Title: KIZ (Centrosomal protein kizuna) in Homo sapiens

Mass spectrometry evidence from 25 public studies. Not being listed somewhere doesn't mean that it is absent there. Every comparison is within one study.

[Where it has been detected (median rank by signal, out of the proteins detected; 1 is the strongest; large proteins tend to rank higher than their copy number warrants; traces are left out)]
- urothelial cells; rank 1200 of 7500 (1 study)
- urothelial cells (Homo sapiens with BK polyomavirus); rank 1200 of 7500 (1 study)
- blastocyst; rank 2200 of 5800 (1 study)
- hCMEC/D3 cells; rank 1700 of 3200 (1 study)
- SW620 cells; rank 3400 of 7900 (1 study)
- HBEC3-KT cells; rank 2900 of 4600 (1 study)
- SW480 cells; rank 3900 of 7900 (1 study)
- KBM-7 cells; rank 4000 of 7500 (1 study)
- HepG2 cells; rank 5200 of 8200 (1 study)
- OCI-Ly1 cells; rank 5100 of 7900 (1 study)
- JJN-3 cells; rank 5700 of 8400 (1 study)
- T-REx-293 cells; rank 6200 of 8900 (1 study)
- MDA-MB-468 cells; rank 7100 of 11000 (1 study)

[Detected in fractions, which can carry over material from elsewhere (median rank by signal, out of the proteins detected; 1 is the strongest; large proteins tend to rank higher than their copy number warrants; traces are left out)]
- KE-37 cells, centrosomes; rank 790 of 3000 (1 study)

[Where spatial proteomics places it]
- cytosol; NCI-H2009 cells
- centrosome; HEK293 cells

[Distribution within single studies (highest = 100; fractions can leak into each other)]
- BT-549 cells 100, MDA-MB-453 cells 92, HCC1937 cells 89, MDA-MB-231 cells 84, down to HCC1599 cells 41

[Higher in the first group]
- human ASC/TERT1 adipose-derived mesenchymal stem cells carrying an empty vector | osteogenic induction for 14 days vs growth medium (day 0), mock control cells | 9.2x (n=3)
- human SW620 colorectal adenocarcinoma cells vs human SW480 colorectal adenocarcinoma cells | SW620 vs SW480 cells | 1.4x (n=3)

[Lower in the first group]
- embryoid bodies differentiated from human HS980 embryonic stem cells vs human HS980 embryonic stem cells | embryoid body differentiation vs undifferentiated stem cells | 1.6x (n=3)
- H9 human embryonic stem cells differentiating into induced neurons by NGN2 induction | day 4 vs day 0 of neuronal differentiation | 1.5x (n=2)
- H9 human embryonic stem cells differentiating into induced neurons by NGN2 induction | day 6 vs day 0 of neuronal differentiation | 1.7x (n=2)
- H9 human embryonic stem cells differentiating into induced neurons by NGN2 induction | day 8 vs day 0 of neuronal differentiation | 1.7x (n=2)
- H9 human embryonic stem cells differentiating into induced neurons by NGN2 induction | day 10 vs day 0 of neuronal differentiation | 1.8x (n=2)
- H9 human embryonic stem cells differentiating into induced neurons by NGN2 induction | day 12 vs day 0 of neuronal differentiation | 1.9x (n=2)
- human MDA-MB-231 breast cancer cells | WEHI-092 (10 µM, 24 h) vs DMSO | 1.6x (n=5)
- human MDA-MB-231 breast cancer cells | WEHI-092 (24 h) vs DMSO | 1.6x (n=5)
- human NCI-H1944 lung adenocarcinoma cells | IFN-γ (48 h) vs no IFN-γ, both with PTP4A1 siRNA | 1.4x (n=3)
- human PaTu-8988T pancreatic cancer cells | 5 uM brequinar (24 h) vs DMSO | 2x (n=3)

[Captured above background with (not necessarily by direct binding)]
- streptavidin pull-downs of biotinylated proteins from human cells with doxycycline-inducible TurboID fusions | RAF1 catalytic domain-TurboID vs GFP-TurboID, both in full medium | 2.9x (n=3)
- streptavidin pull-downs of biotinylated proteins from human cells with doxycycline-inducible TurboID fusions | RAF1 catalytic domain-TurboID vs GFP-TurboID, both serum starved for 20 h | 2.8x (n=3)
- streptavidin pull-downs of biotinylated proteins from human cells with doxycycline-inducible TurboID fusions | RAF1 catalytic domain-TurboID vs GFP-TurboID, both amino acid starved for 30 min | 2.8x (n=3)
- streptavidin pull-downs of biotinylated proteins from human HEK293T cells | APEX2-HspB2 with equimolar HspB3 vs APEX2-NLS control | quantified only in HspB2 + HspB3 equimolar (n=2)

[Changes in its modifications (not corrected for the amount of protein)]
- S317 and/or S321 phosphorylation (Q2M2Z5): human U251 glioblastoma cells | 10 µM L41 (72 h) vs untreated | 1.8x lower (n=4)
- S478 phosphorylation (Q2M2Z5): human ML-1 cells | 10% serum (10 min) vs untreated | 2.2x lower (n=4)
- S623 phosphorylation (Q2M2Z5): human BL-2 Burkitt lymphoma cells | 30 min anti-IgM stimulation vs unstimulated, both with DMSO solvent | 2.1x lower (n=2)
- S623 phosphorylation (Q2M2Z5): human cardiac myocytes (HCM) in culture | 10% serum (10 min) vs untreated | 2.3x lower (n=4)
- S623 phosphorylation (Q2M2Z5): human DLD-1 cells | 10% serum (10 min) vs untreated | 1.8x lower (n=4)
- S623 phosphorylation (Q2M2Z5): human HaCaT cells | 10% serum (10 min) vs untreated | 2.5x lower (n=4)